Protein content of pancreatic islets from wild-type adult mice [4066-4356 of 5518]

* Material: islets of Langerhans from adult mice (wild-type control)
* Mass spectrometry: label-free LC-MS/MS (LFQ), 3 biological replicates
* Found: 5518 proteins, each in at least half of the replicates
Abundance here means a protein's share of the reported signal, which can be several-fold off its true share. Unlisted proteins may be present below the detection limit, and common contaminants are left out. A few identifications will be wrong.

4066. Mcm7, DNA replication licensing factor MCM7 [Q61881]; 8.8 ppm
4067. Snf8, Vacuolar-sorting protein SNF8 [Q9CZ28]; 8.8 ppm
4068. Mrpl19, Large ribosomal subunit protein bL19m [Q9D338]; 8.7 ppm
4069. Cyp2e1, Cytochrome P450 2E1 [Q05421]; 8.7 ppm, detected in 2 of 3
4070. Abcd1, ATP-binding cassette sub-family D member 1 [P48410]; 8.7 ppm
4071. Sptlc1, Serine palmitoyltransferase 1 [O35704]; 8.7 ppm
4072. Fermt3, Fermitin family homolog 3 [Q8K1B8]; 8.7 ppm
4073. Pik3r1, Phosphatidylinositol 3-kinase regulatory subunit alpha [P26450]; 8.7 ppm
4074. Tpst2, Protein-tyrosine sulfotransferase 2 [O88856]; 8.7 ppm
4075. Fcho2, F-BAR domain only protein 2 [Q3UQN2]; 8.7 ppm
4076. Nfasc, Neurofascin [Q810U3]; 8.7 ppm
4077. Fnbp1, Formin-binding protein 1 [Q80TY0]; 8.7 ppm
4078. Mcpt2, Mast cell protease 2 [P15119]; 8.7 ppm
4079. Chuk, Inhibitor of nuclear factor kappa-B kinase subunit alpha [Q60680]; 8.6 ppm
4080. Lratd2, LRAT domain containing 1 [D3YXJ5]; 8.6 ppm
4081. Mrpl53, Large ribosomal subunit protein mL53 [Q9D1H8]; 8.6 ppm
4082. Ankrd28, Serine/threonine-protein phosphatase 6 regulatory ankyrin repeat subunit A [Q505D1]; 8.6 ppm
4083. Lin7a, Protein lin-7 homolog A [Q8JZS0]; 8.6 ppm
4084. Sptb, Spectrin beta chain, erythrocytic [P15508]; 8.5 ppm
4085. Bcas3, BCAS3 microtubule associated cell migration factor [Q8CCN5]; 8.5 ppm
4086. Ralgapb, Ral GTPase-activating protein subunit beta [Q8BQZ4]; 8.5 ppm
4087. Cav2, Caveolin-2 [Q9WVC3]; 8.5 ppm
4088. Snx15, Sorting nexin-15 [Q91WE1]; 8.5 ppm
4089. Erbin, Erbin [Q80TH2]; 8.5 ppm
4090. B3galt6, Beta-1,3-galactosyltransferase 6 [Q91Z92]; 8.5 ppm, detected in 2 of 3
4091. Iws1, Protein IWS1 homolog [Q8C1D8]; 8.5 ppm
4092. Serpina7, Thyroxine-binding globulin [P61939]; 8.5 ppm
4093. Isca1, Iron-sulfur cluster assembly 1 homolog, mitochondrial [Q9D924]; 8.5 ppm
4094. Dnttip2, Deoxynucleotidyltransferase terminal-interacting protein 2 [Q8R2M2]; 8.5 ppm
4095. Pip4p1, Type 1 phosphatidylinositol 4,5-bisphosphate 4-phosphatase [Q3TWL2]; 8.4 ppm
4096. Arl6ip4, ADP-ribosylation factor-like protein 6-interacting protein 4 [Q9JM93]; 8.4 ppm
4097. Nfx1, Transcriptional repressor NF-X1 [B1AY10]; 8.4 ppm
4098. Bloc1s5, Biogenesis of lysosome-related organelles complex 1 subunit 5 [Q8R015]; 8.4 ppm
4099. Pip4k2a, Phosphatidylinositol 5-phosphate 4-kinase type-2 alpha [O70172]; 8.4 ppm
4100. Vwf, von Willebrand factor [Q8CIZ8]; 8.4 ppm
4101. Uri1, Unconventional prefoldin RPB5 interactor [Q3TLD5]; 8.4 ppm
4102. Syngr1, Synaptogyrin-1 [O55100]; 8.4 ppm
4103. Npdc1, Neural proliferation differentiation and control protein 1 [Q64322]; 8.4 ppm
4104. Selenos, Selenoprotein S [Q9BCZ4]; 8.4 ppm
4105. Tns3, Tensin-3 [Q5SSZ5]; 8.4 ppm
4106. Q99KU6, Bombesin receptor-activated protein C6orf89 homolog; 8.4 ppm
4107. Ovca2, Esterase OVCA2 [Q9D7E3]; 8.4 ppm
4108. Ankmy2, Ankyrin repeat and MYND domain-containing protein 2 [Q3TPE9]; 8.4 ppm
4109. Fkbp1b, Peptidyl-prolyl cis-trans isomerase FKBP1B [Q9Z2I2]; 8.4 ppm
4110. Ntaq1, Protein N-terminal glutamine amidohydrolase [Q80WB5]; 8.4 ppm
4111. Ralgapa2, Ral GTPase-activating protein subunit alpha-2 [A3KGS3]; 8.4 ppm
4112. Slc7a8, Large neutral amino acids transporter small subunit 2 [Q9QXW9]; 8.4 ppm
4113. Coq6, Ubiquinone biosynthesis monooxygenase COQ6, mitochondrial [Q8R1S0]; 8.4 ppm
4114. Fam32a, Protein FAM32A [Q9CR80]; 8.4 ppm
4115. Foxk1, Forkhead box protein K1 [P42128]; 8.3 ppm
4116. Rad23a, UV excision repair protein RAD23 homolog A [P54726]; 8.3 ppm
4117. Mcm2, DNA replication licensing factor MCM2 [P97310]; 8.3 ppm
4118. Gtf3c1, General transcription factor 3C polypeptide 1 [Q8K284]; 8.3 ppm
4119. Cfap418, Cilia- and flagella-associated protein 418 [Q3UJP5]; 8.3 ppm
4120. Ap1ar, AP1AR [E9PYF7]; 8.3 ppm
4121. Siae, Sialate O-acetylesterase [P70665]; 8.3 ppm
4122. Ubr3, E3 ubiquitin-protein ligase UBR3 [Q5U430]; 8.3 ppm
4123. Bcs1l, Mitochondrial chaperone BCS1 [Q9CZP5]; 8.3 ppm
4124. Coq10b, Coenzyme Q-binding protein COQ10 homolog B, mitochondrial [Q3THF9]; 8.3 ppm
4125. Mospd2, Motile sperm domain-containing protein 2 [Q9CWP6]; 8.3 ppm
4126. Peak1, Inactive tyrosine-protein kinase PEAK1 [Q69Z38]; 8.3 ppm
4127. Ppih, Peptidyl-prolyl cis-trans isomerase H [Q9D868]; 8.3 ppm
4128. Nudt19, Acyl-coenzyme A diphosphatase NUDT19 [P11930]; 8.3 ppm
4129. Suco, SUN domain-containing ossification factor [Q8C341]; 8.3 ppm
4130. Il16, Pro-interleukin-16 [O54824]; 8.2 ppm
4131. Prlr, Prolactin receptor [Q08501]; 8.2 ppm
4132. Micu1, Calcium uptake protein 1, mitochondrial [Q8VCX5]; 8.2 ppm
4133. Chmp2b, Charged multivesicular body protein 2b [Q8BJF9]; 8.2 ppm
4134. Cyp2d22, Cytochrome P450 [Q9JKY7]; 8.2 ppm
4135. Smpd1, Sphingomyelin phosphodiesterase [Q04519]; 8.2 ppm
4136. Mpv17, Mitochondrial inner membrane protein Mpv17 [P19258]; 8.2 ppm
4137. Pgm5, Phosphoglucomutase-like protein 5 [Q8BZF8]; 8.2 ppm
4138. Luzp1, Leucine zipper protein 1 [Q8R4U7]; 8.2 ppm
4139. Las1l, Ribosomal biogenesis protein LAS1L [A2BE28]; 8.2 ppm
4140. Fcgr2, Low affinity immunoglobulin gamma Fc region receptor II [P08101]; 8.2 ppm
4141. Cep170b, Centrosomal protein of 170 kDa protein B [Q80U49]; 8.1 ppm
4142. Cnn2, Calponin-2 [Q08093]; 8.1 ppm
4143. Pgghg, Protein-glucosylgalactosylhydroxylysine glucosidase [Q8BP56]; 8.1 ppm
4144. Edc3, Enhancer of mRNA-decapping protein 3 [Q8K2D3]; 8.1 ppm
4145. Q8C3W1, Uncharacterized protein C1orf198 homolog; 8.1 ppm
4146. Yif1b, Protein YIF1B [Q9CX30]; 8.1 ppm
4147. Slc9a6, Sodium/hydrogen exchanger 6 [A1L3P4]; 8.1 ppm
4148. Dennd3, DENN domain-containing protein 3 [A2RT67]; 8.1 ppm
4149. Ankrd17, Ankyrin repeat domain-containing protein 17 [Q99NH0]; 8.1 ppm
4150. Sorbs3, Vinexin [Q9R1Z8]; 8.1 ppm
4151. Fam177a1, Protein FAM177A1 [Q8BR63]; 8.1 ppm
4152. Stat6, Signal transducer and transcription activator 6 [P52633]; 8.1 ppm
4153. Gdap2, Ganglioside-induced differentiation-associated protein 2 [Q9DBL2]; 8.1 ppm
4154. Paxbp1, PAX3- and PAX7-binding protein 1 [P58501]; 8 ppm
4155. Serpinb9b, R86 [Q9DAV6]; 8 ppm
4156. Zwint, Outer kinetochore KNL1 complex subunit ZWINT [Q9CQU5]; 8 ppm
4157. Tbc1d4, TBC1 domain family member 4 [Q8BYJ6]; 8 ppm
4158. Tmem181a, Transmembrane protein 181A [Q3U3W2]; 8 ppm
4159. Tomm20, Mitochondrial import receptor subunit TOM20 homolog [Q9DCC8]; 8 ppm
4160. Ttpal, Alpha-tocopherol transfer protein-like [Q9D3D0]; 8 ppm
4161. Akap10, A-kinase anchor protein 10, mitochondrial [O88845]; 8 ppm
4162. Palld, Palladin [Q9ET54]; 7.9 ppm
4163. Serpina10, Protein Z-dependent protease inhibitor [Q8R121]; 7.9 ppm
4164. Bmp1, Bone morphogenetic protein 1 [P98063]; 7.9 ppm
4165. Ncbp2, Nuclear cap-binding protein subunit 2 [Q9CQ49]; 7.9 ppm
4166. Adck2, Uncharacterized aarF domain-containing protein kinase 2 [Q6NSR3]; 7.9 ppm
4167. Ccny, Cyclin-Y [Q8BGU5]; 7.9 ppm
4168. Mtmr2, Phosphatidylinositol-3,5-bisphosphate 3-phosphatase MTMR2 [Q9Z2D1]; 7.9 ppm
4169. Tmed11, Transmembrane emp24 domain-containing protein 11 [Q9D2R4]; 7.9 ppm
4170. Gba2, Non-lysosomal glucosylceramidase [Q69ZF3]; 7.9 ppm
4171. Ascc1, Activating signal cointegrator 1 complex subunit 1 [Q9D8Z1]; 7.9 ppm
4172. Seh1l, Nucleoporin SEH1 [Q8R2U0]; 7.9 ppm
4173. Adam9, Disintegrin and metalloproteinase domain-containing protein 9 [Q61072]; 7.9 ppm
4174. Polr2e, DNA-directed RNA polymerases I, II, and III subunit RPABC1 [Q80UW8]; 7.9 ppm
4175. Aktip, AKT-interacting protein [Q64362]; 7.9 ppm
4176. P2rx4, P2X purinoceptor 4 [Q9JJX6]; 7.9 ppm
4177. Ikbkb, Inhibitor of nuclear factor kappa-B kinase subunit beta [O88351]; 7.9 ppm
4178. Nudt14, Uridine diphosphate glucose pyrophosphatase NUDT14 [Q9D142]; 7.9 ppm
4179. Tex264, Testis-expressed protein 264 homolog [E9Q137]; 7.9 ppm
4180. Impact, Protein IMPACT [O55091]; 7.9 ppm
4181. Abcb1b, ATP-dependent translocase ABCB1 [P06795]; 7.9 ppm
4182. Pitpnm2, Membrane-associated phosphatidylinositol transfer protein 2 [Q6ZPQ6]; 7.9 ppm
4183. Filip1, Filamin-A-interacting protein 1 [Q9CS72]; 7.9 ppm
4184. Ush1c, Harmonin [Q9ES64]; 7.8 ppm
4185. Ptprj, Receptor-type tyrosine-protein phosphatase eta [Q64455]; 7.8 ppm
4186. Gabpa, GA-binding protein alpha chain [Q00422]; 7.8 ppm
4187. Tmem160, Transmembrane protein 160 [Q9D938]; 7.8 ppm
4188. Gipc1, PDZ domain-containing protein GIPC1 [Q9Z0G0]; 7.8 ppm
4189. Mboat2, Membrane-bound glycerophospholipid O-acyltransferase 2 [Q8R3I2]; 7.8 ppm
4190. Muc4, Mucin-4 [Q8JZM8]; 7.8 ppm
4191. Polr2d, DNA-directed RNA polymerase II subunit RPB4 [Q9D7M8]; 7.8 ppm
4192. Scamp5, Secretory carrier-associated membrane protein 5 [Q9JKD3]; 7.8 ppm
4193. Dguok, Deoxyguanosine kinase, mitochondrial [Q9QX60]; 7.8 ppm, detected in 2 of 3
4194. Slc12a7, Solute carrier family 12 member 7 [Q9WVL3]; 7.7 ppm
4195. Naprt, Nicotinate phosphoribosyltransferase [Q8CC86]; 7.7 ppm
4196. Meltf, Melanotransferrin [Q9R0R1]; 7.7 ppm
4197. Farp2, FERM, ARHGEF and pleckstrin domain-containing protein 2 [Q91VS8]; 7.7 ppm
4198. Tmem219, Insulin-like growth factor-binding protein 3 receptor [Q9D123]; 7.7 ppm
4199. Cc2d1a, Coiled-coil and C2 domain-containing protein 1A [Q8K1A6]; 7.7 ppm
4200. Tbc1d22b, TBC1 domain family, member 22B [Q80VE5]; 7.7 ppm
4201. Fyttd1, UAP56-interacting factor [Q91Z49]; 7.7 ppm
4202. Slc30a8, Proton-coupled zinc antiporter SLC30A8 [Q8BGG0]; 7.7 ppm
4203. Abitram, Protein Abitram [Q80ZQ9]; 7.7 ppm
4204. Tor2a, Torsin-2A [Q8R1J9]; 7.7 ppm
4205. Necab2, N-terminal EF-hand calcium-binding protein 2 [Q91ZP9]; 7.7 ppm
4206. Mark3, MAP/microtubule affinity-regulating kinase 3 [Q03141]; 7.7 ppm
4207. Exosc3, Exosome complex component RRP40 [Q7TQK4]; 7.6 ppm
4208. Pja2, E3 ubiquitin-protein ligase Praja-2 [Q80U04]; 7.6 ppm
4209. Vps13d, Vacuolar protein sorting 13D [B1ART1]; 7.6 ppm
4210. Pard3, Partitioning defective 3 homolog [Q99NH2]; 7.6 ppm
4211. Fkbp10, Peptidyl-prolyl cis-trans isomerase FKBP10 [Q61576]; 7.6 ppm
4212. F6SCV1; 7.6 ppm
4213. Agr2, Anterior gradient protein 2 homolog [O88312]; 7.6 ppm
4214. Ric8b, Chaperone Ric-8B [Q80XE1]; 7.6 ppm
4215. Dgat1, Diacylglycerol O-acyltransferase 1 [Q9Z2A7]; 7.6 ppm
4216. Vps18, Vacuolar protein sorting-associated protein 18 homolog [Q8R307]; 7.6 ppm
4217. Nob1, RNA-binding protein NOB1 [Q8BW10]; 7.6 ppm
4218. Celf2, CUGBP Elav-like family member 2 [Q9Z0H4]; 7.5 ppm
4219. Slc12a4, Solute carrier family 12 member 4 [Q9JIS8]; 7.5 ppm
4220. Trappc6b, Trafficking protein particle complex subunit 6B [Q9D289]; 7.5 ppm
4221. Mlx, Max-like protein X [O08609]; 7.5 ppm
4222. Zgpat, Zinc finger CCCH-type with G patch domain-containing protein [Q8VDM1]; 7.5 ppm
4223. Zc3h13, Zinc finger CCCH domain-containing protein 13 [E9Q784]; 7.5 ppm
4224. Cdc123, Translation initiation factor eIF2 assembly protein [Q8CII2]; 7.5 ppm
4225. Ndufaf6, NADH dehydrogenase (ubiquinone) complex I, assembly factor 6 [A2AIL4]; 7.5 ppm
4226. Fosb, Protein FosB [P13346]; 7.4 ppm
4227. Irf6, Interferon regulatory factor 6 [P97431]; 7.4 ppm
4228. Arl15, ADP-ribosylation factor-like protein 15 [Q8BGR6]; 7.4 ppm
4229. Igtp, Immunity-related GTPase family M protein 3 [Q9DCE9]; 7.4 ppm
4230. Mrps6, Small ribosomal subunit protein bS6m [P58064]; 7.4 ppm
4231. Ccdc50, Coiled-coil domain-containing protein 50 [Q810U5]; 7.4 ppm
4232. Ecsit, Evolutionarily conserved signaling intermediate in Toll pathway, mitochondrial [Q9QZH6]; 7.4 ppm
4233. Rrm1, Ribonucleoside-diphosphate reductase large subunit [P07742]; 7.4 ppm
4234. Exoc3l2, Exocyst complex component 3-like 2 [D3YUP5]; 7.4 ppm
4235. Gnl3l, Guanine nucleotide-binding protein-like 3-like protein [Q6PGG6]; 7.4 ppm
4236. Mrpl9, Large ribosomal subunit protein bL9m [Q99N94]; 7.4 ppm
4237. Ppie, Peptidyl-prolyl cis-trans isomerase E [Q9QZH3]; 7.3 ppm, detected in 2 of 3
4238. Gca, Grancalcin [Q8VC88]; 7.3 ppm
4239. Mvb12a, Multivesicular body subunit 12A [Q78HU3]; 7.3 ppm
4240. Nbeal1, Neurobeachin like 1 [E9PV03]; 7.3 ppm
4241. Dda1, DET1- and DDB1-associated protein 1 [Q9D9Z5]; 7.3 ppm
4242. Cma1, Chymase [P21844]; 7.3 ppm
4243. Atm, Serine-protein kinase ATM [Q62388]; 7.3 ppm
4244. Ifit3, Interferon-induced protein with tetratricopeptide repeats 3 [Q64345]; 7.3 ppm
4245. Pus10, tRNA pseudouridine synthase Pus10 [Q9D3U0]; 7.3 ppm
4246. Fbxl15, F-box/LRR-repeat protein 15 [Q91W61]; 7.3 ppm
4247. Tars3, Threonine--tRNA ligase 2, cytoplasmic [Q8BLY2]; 7.3 ppm
4248. Ptpn2, Tyrosine-protein phosphatase non-receptor type 2 [Q06180]; 7.3 ppm
4249. Gpx7, Glutathione peroxidase 7 [Q99LJ6]; 7.3 ppm
4250. Znf148, Zinc finger protein 148 [Q61624]; 7.3 ppm
4251. Fam107b, Protein FAM107B [Q3TGF2]; 7.3 ppm
4252. Ccdc127, Coiled-coil domain-containing protein 127 [Q3TC33]; 7.2 ppm
4253. Dock2, Dedicator of cytokinesis protein 2 [Q8C3J5]; 7.2 ppm
4254. Q922M7, Ashwin; 7.2 ppm
4255. Gpatch8, G patch domain-containing protein 8 [A2A6A1]; 7.2 ppm
4256. Eipr1, EARP and GARP complex-interacting protein 1 [Q8K0G5]; 7.2 ppm
4257. Mboat7, Membrane-bound acylglycerophosphatidylinositol O-acyltransferase MBOAT7 [Q8CHK3]; 7.2 ppm
4258. Crtap, Cartilage-associated protein [Q9CYD3]; 7.2 ppm
4259. Phldb2, Pleckstrin homology-like domain family B member 2 [Q8K1N2]; 7.2 ppm
4260. Cpsf4, Cleavage and polyadenylation specificity factor subunit 4 [Q8BQZ5]; 7.2 ppm
4261. Pop1, Processing of precursor 1, ribonuclease P/MRP family, (S. cerevisiae) [Q9D4G5]; 7.2 ppm
4262. Gprc5a, Retinoic acid-induced protein 3 [Q8BHL4]; 7.2 ppm
4263. Ap3s2, AP-3 complex subunit sigma-2 [Q8BSZ2]; 7.2 ppm
4264. Cyp4f14/Cyp4f3, Leukotriene-B4 omega-hydroxylase 3 [Q9EP75]; 7.2 ppm, detected in 2 of 3
4265. Neil2, Endonuclease 8-like 2 [Q6R2P8]; 7.2 ppm
4266. Commd4, COMM domain-containing protein 4 [Q9CQ02]; 7.1 ppm
4267. Ensa, Alpha-endosulfine [P60840]; 7.1 ppm
4268. Plod3, Multifunctional procollagen lysine hydroxylase and glycosyltransferase LH3 [Q9R0E1]; 7.1 ppm
4269. Dnmt1, DNA (cytosine-5)-methyltransferase 1 [P13864]; 7.1 ppm
4270. Ogfod3, 2-oxoglutarate and iron-dependent oxygenase domain-containing protein 3 [Q9D136]; 7.1 ppm
4271. Septin3, Neuronal-specific septin-3 [Q9Z1S5]; 7.1 ppm
4272. Cwf19l1, CWF19-like protein 1 [Q8CI33]; 7.1 ppm
4273. Ppp1r10, Serine/threonine-protein phosphatase 1 regulatory subunit 10 [Q80W00]; 7.1 ppm
4274. Timm29, Mitochondrial import inner membrane translocase subunit Tim29 [Q8BGX2]; 7.1 ppm
4275. Paip2b, Polyadenylate-binding protein-interacting protein 2B [Q91W45]; 7.1 ppm
4276. Ppp1r9a, Neurabin-1 [Q7TN74]; 7.1 ppm
4277. Phf2, Lysine-specific demethylase PHF2 [Q9WTU0]; 7.1 ppm
4278. Sgpp1, Sphingosine-1-phosphate phosphatase 1 [Q9JI99]; 7 ppm
4279. Exosc4, Exosome complex component RRP41 [Q921I9]; 7 ppm
4280. Trmt10c, tRNA methyltransferase 10 homolog C [Q3UFY8]; 7 ppm
4281. Tsr1, Pre-rRNA-processing protein TSR1 homolog [Q5SWD9]; 7 ppm
4282. Rps6ka4, Ribosomal protein S6 kinase alpha-4 [Q9Z2B9]; 7 ppm
4283. Pter, N-acetyltaurine hydrolase [Q60866]; 7 ppm
4284. Znf652, Zinc finger protein 652 [Q5DU09]; 7 ppm
4285. Ifit1, Antiviral innate immune response effector IFIT1 [Q64282]; 7 ppm
4286. Maip1, m-AAA protease-interacting protein 1, mitochondrial [Q8BHE8]; 7 ppm
4287. Oxa1l, Mitochondrial inner membrane protein OXA1L [Q8BGA9]; 7 ppm
4288. Ecd, Protein ecdysoneless homolog [Q9CS74]; 7 ppm
4289. Cwc22, Pre-mRNA-splicing factor CWC22 homolog [Q8C5N3]; 7 ppm
4290. Wipi2, WD repeat domain phosphoinositide-interacting protein 2 [Q80W47]; 7 ppm
4291. Pitpnm3, Membrane-associated phosphatidylinositol transfer protein 3 [Q3UHE1]; 7 ppm
4292. Dmac2l, ATP synthase subunit s, mitochondrial [Q9CRA7]; 6.9 ppm
4293. Hsdl1, Inactive hydroxysteroid dehydrogenase-like protein 1 [Q8BTX9]; 6.9 ppm
4294. Mrps15, Small ribosomal subunit protein uS15m [Q9DC71]; 6.9 ppm
4295. Bcap29, B-cell receptor-associated protein 29 [Q61334]; 6.9 ppm
4296. Shroom2, Protein Shroom2 [A2ALU4]; 6.9 ppm
4297. Gng5, Guanine nucleotide-binding protein G(I)/G(S)/G(O) subunit gamma-5 [Q80SZ7]; 6.9 ppm, detected in 2 of 3
4298. Utp15, U3 small nucleolar RNA-associated protein 15 homolog [Q8C7V3]; 6.9 ppm
4299. E9QN88; 6.9 ppm
4300. Slc4a10, Sodium-driven chloride bicarbonate exchanger [Q5DTL9]; 6.9 ppm
4301. Wdr13, WD repeat-containing protein 13 [Q91V09]; 6.9 ppm
4302. Epx, Eosinophil peroxidase [P49290]; 6.9 ppm, detected in 2 of 3
4303. Ang, Angiogenin [P21570]; 6.9 ppm, detected in 2 of 3
4304. Ror2, Tyrosine-protein kinase transmembrane receptor ROR2 [Q9Z138]; 6.9 ppm
4305. Eif1b, Eukaryotic translation initiation factor 1b [Q9CXU9]; 6.9 ppm
4306. Fnbp1l, Formin-binding protein 1-like [Q8K012]; 6.9 ppm
4307. Ctnnd2, Catenin delta-2 [O35927]; 6.9 ppm
4308. Zdhhc20, Palmitoyltransferase ZDHHC20 [Q5Y5T1]; 6.9 ppm
4309. Rnf11, RING finger protein 11 [Q9QYK7]; 6.9 ppm
4310. Pir, Pirin [Q9D711]; 6.9 ppm
4311. Ago1/Ago4, Protein argonaute-1 [Q8CJG1]; 6.8 ppm
4312. Cdc42bpa, Serine/threonine-protein kinase MRCK alpha [Q3UU96]; 6.8 ppm
4313. Plcd1, 1-phosphatidylinositol 4,5-bisphosphate phosphodiesterase delta-1 [Q8R3B1]; 6.8 ppm
4314. Erlin1, Erlin-1 [Q91X78]; 6.8 ppm
4315. Mrpl39, Large ribosomal subunit protein mL39 [Q9JKF7]; 6.8 ppm
4316. Fuca1, Tissue alpha-L-fucosidase [Q99LJ1]; 6.8 ppm
4317. Aamp, Angio-associated migratory cell protein [Q3TJ22]; 6.8 ppm
4318. Mrpl50, Large ribosomal subunit protein mL50 [Q8VDT9]; 6.8 ppm
4319. Ciao2b, Cytosolic iron-sulfur assembly component 2B [Q9D187]; 6.8 ppm
4320. Wwox, WW domain-containing oxidoreductase [Q91WL8]; 6.8 ppm
4321. Rpap1, RNA polymerase II-associated protein 1 [Q80TE0]; 6.8 ppm
4322. Wdr47, WD repeat-containing protein 47 [Q8CGF6]; 6.8 ppm
4323. Ntrk2, BDNF/NT-3 growth factors receptor [P15209]; 6.8 ppm
4324. Lias, Lipoyl synthase, mitochondrial [Q99M04]; 6.8 ppm
4325. Crtc1, CREB-regulated transcription coactivator 1 [Q68ED7]; 6.8 ppm
4326. Zdhhc5, Palmitoyltransferase ZDHHC5 [Q8VDZ4]; 6.8 ppm
4327. Ei24, Etoposide-induced protein 2.4 [Q61070]; 6.8 ppm
4328. Mios, GATOR2 complex protein MIOS [Q8VE19]; 6.8 ppm
4329. Caskin2, Caskin-2 [Q8VHK1]; 6.7 ppm
4330. Mrps12, Small ribosomal subunit protein uS12m [O35680]; 6.7 ppm
4331. Lig3, DNA ligase 3 [P97386]; 6.7 ppm
4332. Junb, Transcription factor JunB [P09450]; 6.7 ppm
4333. Parvb, Beta-parvin [Q9ES46]; 6.7 ppm
4334. Ctso, Cathepsin O [Q8BM88]; 6.7 ppm
4335. Zcchc8, Zinc finger CCHC domain-containing protein 8 [Q9CYA6]; 6.7 ppm
4336. Nudt8, Mitochondrial coenzyme A diphosphatase NUDT8 [Q9CR24]; 6.7 ppm
4337. Vezf1, Vascular endothelial zinc finger 1 [Q5SXC4]; 6.7 ppm
4338. Sowahc, Ankyrin repeat domain-containing protein SOWAHC [Q8C0J6]; 6.7 ppm
4339. Coq8a, Atypical kinase COQ8A, mitochondrial [Q60936]; 6.7 ppm
4340. Myo9b, Unconventional myosin-IXb [Q9QY06]; 6.7 ppm
4341. Alpl, Alkaline phosphatase, tissue-nonspecific isozyme [P09242]; 6.7 ppm
4342. Ccdc86, Coiled-coil domain-containing protein 86 [Q9JJ89]; 6.6 ppm
4343. Acot1, Acyl-coenzyme A thioesterase 1 [O55137]; 6.6 ppm
4344. Rad50, DNA repair protein RAD50 [P70388]; 6.6 ppm, detected in 2 of 3
4345. Ndst1, Bifunctional heparan sulfate N-deacetylase/N-sulfotransferase 1 [Q3UHN9]; 6.6 ppm
4346. Wdr59, GATOR2 complex protein WDR59 [Q8C0M0]; 6.6 ppm
4347. Vmp1, Vacuole membrane protein 1 [Q99KU0]; 6.6 ppm
4348. Tmco3, Transmembrane and coiled-coil domain-containing protein 3 [Q8BH01]; 6.6 ppm
4349. Rrp1, Ribosomal RNA processing protein 1 homolog A [P56183]; 6.6 ppm
4350. Nol7, U3 small nucleolar RNA-associated protein NOL7 [Q9D7Z3]; 6.6 ppm
4351. Mrpl44, Large ribosomal subunit protein mL44 [Q9CY73]; 6.6 ppm
4352. Plbd1, Phospholipase B-like 1 [Q8VCI0]; 6.6 ppm
4353. Tapt1, Transmembrane anterior posterior transformation protein 1 [Q4VBD2]; 6.6 ppm
4354. Thoc3, THO complex subunit 3 [Q8VE80]; 6.6 ppm
4355. Agt, Angiotensinogen [P11859]; 6.6 ppm
4356. Dctn5, Dynactin subunit 5 [Q9QZB9]; 6.6 ppm